## QARS1 (glutamine--tRNA ligase) in Equus caballus [F6WN90]

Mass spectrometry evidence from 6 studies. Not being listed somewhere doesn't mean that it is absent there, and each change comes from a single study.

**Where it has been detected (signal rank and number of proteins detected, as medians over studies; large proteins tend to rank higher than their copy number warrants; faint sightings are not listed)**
myofibroblasts: rank 560 of 3200 (1 study)
endometrium: rank 930 of 2000 (1 study)
articular cartilage: rank 1400 of 3000 (1 study)
left ventricle: rank 1400 of 2700 (1 study)
right atrium: rank 1500 of 3000 (1 study)
deep digital flexor tendon: rank 1800 of 3900 (1 study)
left atrium: rank 1600 of 2800 (2 studies)
common digital extensor tendon: rank 1800 of 3800 (1 study)
superficial digital flexor tendon: rank 2400 of 4600 (1 study)